Title: EPHA2 proximity interactome by BioID in human HEK293 T-REx cells (1 to 208 of 416)

EPHA2 is an ephrin-type receptor tyrosine kinase at the plasma membrane and is often overexpressed in cancers. Here EPHA2 was fused to a promiscuous biotin ligase (BirA*), expressed in HEK293 T-REx cells under tetracycline induction and given biotin, so that proteins near the bait in living cells became biotinylated and could be captured on streptavidin. A YFP-BirA* fusion, which marks proteins that are labelled nonspecifically, was handled the same way as the comparison. The work was used to choose receptor pairs for co-targeting, which led to a bispecific antibody against EGFR and EPHA2.

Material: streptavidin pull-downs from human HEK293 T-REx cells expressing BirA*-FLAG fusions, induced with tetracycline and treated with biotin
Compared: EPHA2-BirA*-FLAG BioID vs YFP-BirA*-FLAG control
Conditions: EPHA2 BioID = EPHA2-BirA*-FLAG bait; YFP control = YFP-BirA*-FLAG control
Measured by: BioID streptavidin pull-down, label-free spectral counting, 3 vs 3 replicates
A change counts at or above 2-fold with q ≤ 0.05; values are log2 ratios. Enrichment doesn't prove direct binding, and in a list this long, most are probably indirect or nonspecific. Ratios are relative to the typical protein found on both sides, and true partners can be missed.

Of 3571 proteins tested, 416 were enriched.

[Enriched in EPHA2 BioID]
gene name	protein id	protein name	log2 ratio	consistent replicates
NOTCH2	Q04721	Neurogenic locus notch homolog protein 2	+5.5	3/3
FAM83B	Q5T0W9	Protein FAM83B	+5.5	3/3
EGFR	P00533	Epidermal growth factor receptor	+5.4	3/3
RICTOR	Q6R327	Rapamycin-insensitive companion of mTOR	+5.2	3/3
WDR6	Q9NNW5	tRNA (34-2'-O)-methyltransferase regulator WDR6	+5.1	3/3
PDXDC1	Q6P996	Pyridoxal-dependent decarboxylase domain-containing protein 1	+5.1	3/3
LLGL1	Q15334	Lethal(2) giant larvae protein homolog 1	+5.1	3/3
JPH1	Q9HDC5	Junctophilin-1	+5.0	3/3
CPD	O75976	Carboxypeptidase D	+4.9	3/3
DST	Q03001	Dystonin	+4.9	3/3
WDR20	Q8TBZ3	WD repeat-containing protein 20	+4.8	3/3
SLC39A10	Q9ULF5	Zinc transporter ZIP10	+4.7	3/3
CCDC88A	Q3V6T2	Girdin	+4.7	3/3
SLC4A7	Q9Y6M7	Sodium bicarbonate cotransporter 3	+4.7	3/3
MPP7	Q5T2T1	MAGUK p55 subfamily member 7	+4.6	3/3
DSC2	Q02487	Desmocollin-2	+4.6	3/3
NUMB	P49757	Protein numb homolog	+4.5	3/3
ROCK1	Q13464	Rho-associated protein kinase 1	+4.5	3/3
PSD3	Q9NYI0	PH and SEC7 domain-containing protein 3	+4.5	3/3
MTMR1/MTMR2	Q13613	Phosphatidylinositol-3-phosphate phosphatase MTMR1	+4.4	3/3
ATP2B4	P23634	Plasma membrane calcium-transporting ATPase 4	+4.4	3/3
CASK	O14936	Peripheral plasma membrane protein CASK	+4.4	3/3
TTC7B	Q86TV6	Tetratricopeptide repeat protein 7B	+4.3	3/3
LRRC49	Q8IUZ0	Leucine-rich repeat-containing protein 49	+4.3	3/3
EPN2	O95208	Epsin-2	+4.3	3/3
ADGRL2	O95490	Adhesion G protein-coupled receptor L2	+4.3	3/3
SHB	Q15464	SH2 domain-containing adapter protein B	+4.3	3/3
LRRC1	Q9BTT6	Leucine-rich repeat-containing protein 1	+4.2	3/3
SLC6A15	Q9H2J7	Sodium-dependent neutral amino acid transporter B(0)AT2	+4.2	3/3
YES1	P07947	Tyrosine-protein kinase Yes	+4.2	3/3
ERBIN	Q96RT1	Erbin	+4.2	3/3
SCRIB	Q14160	Protein scribble homolog	+4.2	3/3
IGF2R	P11717	Cation-independent mannose-6-phosphate receptor	+4.2	3/3
MAP4K5	Q9Y4K4	Mitogen-activated protein kinase kinase kinase kinase 5	+4.1	3/3
NAPA/NAPB	P54920	Alpha-soluble NSF attachment protein	+4.0	3/3
SLC3A2	P08195	Amino acid transporter heavy chain SLC3A2	+4.0	3/3
ZDHHC5	Q9C0B5	Palmitoyltransferase ZDHHC5	+3.9	3/3
SBF1	O95248	Myotubularin-related protein 5	+3.9	3/3
SLC12A2	P55011	Solute carrier family 12 member 2	+3.9	3/3
ITGA6	P23229	Integrin alpha-6	+3.9	3/3
DTNA	Q9Y4J8	Dystrobrevin alpha	+3.9	3/3
RELL1	Q8IUW5	RELT-like protein 1	+3.8	3/3
PACSIN3	Q9UKS6	Protein kinase C and casein kinase substrate in neurons protein 3	+3.8	3/3
ACACA	Q13085	Acetyl-CoA carboxylase 1	+3.8	3/3
VANGL1	Q8TAA9	Vang-like protein 1	+3.7	3/3
C2CD5	Q86YS7	C2 domain-containing protein 5	+3.7	3/3
PLEKHA7	Q6IQ23	Pleckstrin homology domain-containing family A member 7	+3.7	3/3
ACBD3	Q9H3P7	Golgi resident protein GCP60	+3.7	3/3
RAB11FIP2	Q7L804	Rab11 family-interacting protein 2	+3.7	3/3
CTNNA1	P35221	Catenin alpha-1	+3.7	3/3
RAI14	Q9P0K7	Ankycorbin	+3.6	3/3
SNAP23	O00161	Synaptosomal-associated protein 23	+3.6	3/3
CBY1	Q9Y3M2	Protein chibby homolog 1	+3.6	3/3
NIBAN2	Q96TA1	Protein Niban 2	+3.6	3/3
PTPN13	Q12923	Tyrosine-protein phosphatase non-receptor type 13	+3.6	3/3
BSG	P35613	Basigin	+3.6	3/3
ADD2	P35612	Beta-adducin	+3.6	3/3
TRIOBP	Q9H2D6	TRIO and F-actin-binding protein	+3.6	3/3
ANK3	Q12955	Ankyrin-3	+3.6	3/3
OCLN	Q16625	Occludin	+3.6	3/3
PALM	O75781	Paralemmin-1	+3.5	3/3
WWOX	Q9NZC7	WW domain-containing oxidoreductase	+3.5	3/3
DLG1	Q12959	Disks large homolog 1	+3.5	3/3
MARK1	Q9P0L2	Serine/threonine-protein kinase MARK1	+3.5	3/3
PLXNB2	O15031	Plexin-B2	+3.5	3/3
PIK3R1	P27986	Phosphatidylinositol 3-kinase regulatory subunit alpha	+3.5	3/3
GNS	P15586	N-acetylglucosamine-6-sulfatase	+3.5	3/3
CTNNB1	P35222	Catenin beta-1	+3.5	3/3
GOLGA5	Q8TBA6	Golgin subfamily A member 5	+3.5	3/3
CSTPP1	Q9H6J7	Centriolar satellite-associated tubulin polyglutamylase complex regulator 1	+3.5	3/3
UTRN	P46939	Utrophin	+3.5	3/3
PTPN14	Q15678	Tyrosine-protein phosphatase non-receptor type 14	+3.4	3/3
FERMT2	Q96AC1	Fermitin family homolog 2	+3.4	3/3
PRKCI	P41743	Protein kinase C iota type	+3.4	3/3
MARK3	P27448	MAP/microtubule affinity-regulating kinase 3	+3.4	3/3
PARD6B	Q9BYG5	Partitioning defective 6 homolog beta	+3.4	3/3
USP6NL	Q92738	USP6 N-terminal-like protein	+3.4	3/3
PARD3	Q8TEW0	Partitioning defective 3 homolog	+3.4	3/3
LRBA	P50851	Lipopolysaccharide-responsive and beige-like anchor protein	+3.4	3/3
CDC42EP1	Q00587	Cdc42 effector protein 1	+3.3	3/3
RASA3	Q14644	Ras GTPase-activating protein 3	+3.3	3/3
STX16	O14662	Syntaxin-16	+3.3	3/3
SPTBN2	O15020	Spectrin beta chain, non-erythrocytic 2	+3.3	3/3
MICAL3	Q7RTP6	[F-actin]-monooxygenase MICAL3	+3.3	3/3
RBSN	Q9H1K0	Rabenosyn-5	+3.3	3/3
PIK3R2	O00459	Phosphatidylinositol 3-kinase regulatory subunit beta	+3.3	3/3
ROCK2	O75116	Rho-associated protein kinase 2	+3.3	3/3
CBARP	Q8N350	Voltage-dependent calcium channel beta subunit-associated regulatory protein	+3.3	3/3
ATP1B3	P54709	Sodium/potassium-transporting ATPase subunit beta-3	+3.3	3/3
RASAL2	Q9UJF2	Ras GTPase-activating protein nGAP	+3.3	3/3
DEPDC1B	Q8WUY9	DEP domain-containing protein 1B	+3.2	3/3
RGS7	P49802	Regulator of G-protein signaling 7	+3.2	3/3
PI4KA	P42356	Phosphatidylinositol 4-kinase alpha	+3.2	3/3
PICALM	Q13492	Phosphatidylinositol-binding clathrin assembly protein	+3.2	3/3
ATP2B1/ATP2B4	P20020	Plasma membrane calcium-transporting ATPase 1	+3.2	3/3
SLC12A6/SLC12A4	Q9UHW9	Solute carrier family 12 member 6	+3.2	3/3
LEMD3	Q9Y2U8	Inner nuclear membrane protein Man1	+3.2	3/3
CTNND1	O60716	Catenin delta-1	+3.1	3/3
NISCH	Q9Y2I1	Nischarin	+3.1	3/3
ELMO2	Q96JJ3	Engulfment and cell motility protein 2	+3.1	3/3
FAM135A	Q9P2D6	Protein FAM135A	+3.1	3/3
GOSR1	E9PCW1	Golgi SNAP receptor complex member 1	+3.1	3/3
ARL13B	Q3SXY8	ADP-ribosylation factor-like protein 13B	+3.1	3/3
MARK2	Q7KZI7	Serine/threonine-protein kinase MARK2	+3.1	3/3

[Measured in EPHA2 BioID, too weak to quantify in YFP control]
symbol	protein id	protein name	replicates detected
EPHA2	P29317	Ephrin type-A receptor 2	3/3
PEAK1	Q9H792	Inactive tyrosine-protein kinase PEAK1	3/3
ROR2	Q01974	Tyrosine-protein kinase transmembrane receptor ROR2	3/3
KIDINS220	Q9ULH0	Kinase D-interacting substrate of 220 kDa	3/3
CEMIP2	Q9UHN6	Cell surface hyaluronidase CEMIP2	3/3
INPPL1	O15357	Phosphatidylinositol 3,4,5-trisphosphate 5-phosphatase 2	3/3
UNC5B	Q8IZJ1	Netrin receptor UNC5B	3/3
ADGRL1	O94910	Adhesion G protein-coupled receptor L1	3/3
PPFIA1	Q13136	Liprin-alpha-1	3/3
PCDH7	O60245	Protocadherin-7	3/3
ITGB1	P05556	Integrin beta-1	3/3
PPFIBP1	Q86W92	Liprin-beta-1	3/3
UACA	Q9BZF9	Uveal autoantigen with coiled-coil domains and ankyrin repeats	3/3
EPB41L5	Q9HCM4	Band 4.1-like protein 5	3/3
H1-3	P16402	Histone H1.3	3/3
CACNB2	Q08289	Voltage-dependent L-type calcium channel subunit beta-2	3/3
PTK7	Q13308	Inactive tyrosine-protein kinase 7	3/3
CACHD1	Q5VU97	VWFA and cache domain-containing protein 1	3/3
CNNM3	Q8NE01	Metal transporter CNNM3	3/3
SYTL4	Q96C24	Synaptotagmin-like protein 4	3/3
PKP4	Q99569	Plakophilin-4	3/3
NHSL3	Q9P206	NHS-like protein 3	3/3
ITGA2	P17301	Integrin alpha-2	3/3
NF2	P35240	Merlin	3/3
LSR	Q86X29	Lipolysis-stimulated lipoprotein receptor	3/3
ITGA4	P13612	Integrin alpha-4	3/3
PCDH19	Q8TAB3	Protocadherin-19	3/3
NECTIN2	Q92692	Nectin-2	3/3
PHLDB2	Q86SQ0	Pleckstrin homology-like domain family B member 2	3/3
VANGL2	Q9ULK5	Vang-like protein 2	3/3
PIK3C2B	O00750	Phosphatidylinositol 4-phosphate 3-kinase C2 domain-containing subunit beta	3/3
STEAP3	Q658P3	Metalloreductase STEAP3	3/3
BLZF1	Q9H2G9	Golgin-45	3/3
C1orf226	A1L170	Uncharacterized protein C1orf226	3/3
MINK1	Q8N4C8	Misshapen-like kinase 1	3/3
DAG1	Q14118	Dystroglycan 1	3/3
MID1	O15344	E3 ubiquitin-protein ligase Midline-1	3/3
MCAM	P43121	Cell surface glycoprotein MUC18	3/3
ITCH	Q96J02	E3 ubiquitin-protein ligase Itchy homolog	3/3
ITGA7	Q13683	Integrin alpha-7	3/3
USP46	P62068	Ubiquitin carboxyl-terminal hydrolase 46	3/3
ANKRD26	Q9UPS8	Ankyrin repeat domain-containing protein 26	3/3
CEP89	Q96ST8	Centrosomal protein of 89 kDa	3/3
PIK3CA	P42336	Phosphatidylinositol 4,5-bisphosphate 3-kinase catalytic subunit alpha isoform	3/3
FLVCR1	Q9Y5Y0	Choline/ethanolamine transporter FLVCR1	3/3
PIK3R3	Q92569	Phosphatidylinositol 3-kinase regulatory subunit gamma	3/3
CDC42EP4	Q9H3Q1	Cdc42 effector protein 4	3/3
KIRREL1	Q96J84	Kin of IRRE-like protein 1	3/3
DAAM1	Q9Y4D1	Disheveled-associated activator of morphogenesis 1	3/3
SEMA6A	Q9H2E6	Semaphorin-6A	3/3
MAPKAP1	Q9BPZ7	Target of rapamycin complex 2 subunit MAPKAP1	3/3
GOLGB1	Q14789	Golgin subfamily B member 1	3/3
PLCH1	Q4KWH8	1-phosphatidylinositol 4,5-bisphosphate phosphodiesterase eta-1	3/3
ADCY9	O60503	Adenylate cyclase type 9	3/3
PLCB1	Q9NQ66	1-phosphatidylinositol 4,5-bisphosphate phosphodiesterase beta-1	3/3
SLC30A1	Q9Y6M5	Proton-coupled zinc antiporter SLC30A1	3/3
EEPD1	Q7L9B9	Endonuclease/exonuclease/phosphatase family domain-containing protein 1	3/3
GPRIN3	Q6ZVF9	G protein-regulated inducer of neurite outgrowth 3	3/3
ACACB	O00763	Acetyl-CoA carboxylase 2	3/3
SLC12A7	Q9Y666	Solute carrier family 12 member 7	3/3
SLC38A1	Q9H2H9	Sodium-coupled neutral amino acid symporter 1	3/3
PARD6G	Q9BYG4	Partitioning defective 6 homolog gamma	3/3
NOS1AP	O75052	Carboxyl-terminal PDZ ligand of neuronal nitric oxide synthase protein	3/3
ARRB2	P32121	Beta-arrestin-2	3/3
ERBB2	P04626	Receptor tyrosine-protein kinase erbB-2	3/3
EFNB2	P52799	Ephrin-B2	3/3
FAM171A2	A8MVW0	Protein FAM171A2	3/3
BTN3A3	O00478	Butyrophilin subfamily 3 member A3	3/3
FAM171A1	Q5VUB5	Protein FAM171A1	3/3
NHSL1	Q5SYE7	NHS-like protein 1	3/3
ROBO2	Q9HCK4	Roundabout homolog 2	3/3
ARVCF	O00192	Splicing regulator ARVCF	3/3
EFR3B	Q9Y2G0	Protein EFR3 homolog B	3/3
IGF1R	P08069	Insulin-like growth factor 1 receptor	3/3
PTPRM	E7EPS8	Receptor-type tyrosine-protein phosphatase mu	3/3
NEDD4L	Q96PU5	E3 ubiquitin-protein ligase NEDD4-like	3/3
SLC6A8	P48029	Sodium- and chloride-dependent creatine transporter 1	3/3
EXOC3	O60645	Exocyst complex component 3	3/3
XPR1	Q9UBH6	Solute carrier family 53 member 1	3/3
SCARF2	A0A096LNX8	Scavenger receptor class F member 2	3/3
COBL	O75128	Protein cordon-bleu	3/3
FAM171B	Q6P995	Protein FAM171B	3/3
CABLES2	Q9BTV7	CDK5 and ABL1 enzyme substrate 2	3/3
DENND4B	O75064	DENN domain-containing protein 4B	3/3
PHLDB3	Q6NSJ2	Pleckstrin homology-like domain family B member 3	3/3
FTSJ1	Q9UET6	tRNA (cytidine(32)/guanosine(34)-2'-O)-methyltransferase	3/3
MTSS2	Q765P7	Protein MTSS 2	3/3
STX6	O43752	Syntaxin-6	3/3
DZIP1	Q86YF9	Cilium assembly protein DZIP1	3/3
PARD3B	Q8TEW8	Partitioning defective 3 homolog B	3/3
TMEM94	Q12767	Transmembrane protein 94	3/3
CELSR2	Q9HCU4	Cadherin EGF LAG seven-pass G-type receptor 2	3/3
ATP7A	Q04656	Copper-transporting ATPase 1	3/3
ZFYVE9	O95405	Zinc finger FYVE domain-containing protein 9	3/3
CTDSP1	Q9GZU7	Carboxy-terminal domain RNA polymerase II polypeptide A small phosphatase 1	3/3
ATP6V0D1	F5GYQ1	V-type proton ATPase subunit	3/3
ARHGAP32	A7KAX9	Rho GTPase-activating protein 32	3/3
USP31	Q70CQ4	Ubiquitin carboxyl-terminal hydrolase 31	3/3
CCDC8	Q9H0W5	Coiled-coil domain-containing protein 8	3/3
CXADR	P78310	Coxsackievirus and adenovirus receptor	3/3
C1orf21	Q9H246	Uncharacterized protein C1orf21	3/3
STXBP6	Q8NFX7	Syntaxin-binding protein 6	3/3
ABCC1	I3L4X2	Multidrug resistance-associated protein 1	3/3
SEMA4C	Q9C0C4	Semaphorin-4C	3/3

EGFR is among the most strongly enriched proteins. It sits alongside other cell-surface receptors (ROR2, UNC5B, NOTCH2, ITGB1), junction proteins (DSC2, JUP) and the mTORC2 subunits RICTOR and PRR5. BioID reports proximity rather than direct binding, and the control is a soluble fusion, so plasma-membrane proteins as a whole tend to look enriched next to it.